Phosphate-binding protein PstS (pstS), Bordetella pertussis [Q7VZ63]

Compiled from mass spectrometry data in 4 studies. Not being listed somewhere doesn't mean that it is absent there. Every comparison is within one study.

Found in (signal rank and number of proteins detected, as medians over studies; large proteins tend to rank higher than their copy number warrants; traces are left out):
- cultured cells  rank 530 of 1500 (3 studies, 210 to 1500)

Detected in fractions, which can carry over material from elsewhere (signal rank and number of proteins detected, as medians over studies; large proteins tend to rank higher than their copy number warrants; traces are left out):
- cultured cells, culture medium  rank 160 of 710 (1 study)

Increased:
- Bordetella pertussis Tohama I cultured in Steiner-Scholte medium | iron-depleted vs iron-replete medium, wild type | 4.1-fold (n=4)
- Bordetella pertussis Tohama I cultured in Steiner-Scholte medium | iron-depleted vs iron-replete medium, hfq mutant | 7.4-fold (n=4)

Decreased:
- Bordetella pertussis Tohama I cultured in Steiner-Scholte medium | hfq deletion vs wild type, both in iron-replete medium | 2.9-fold (n=4)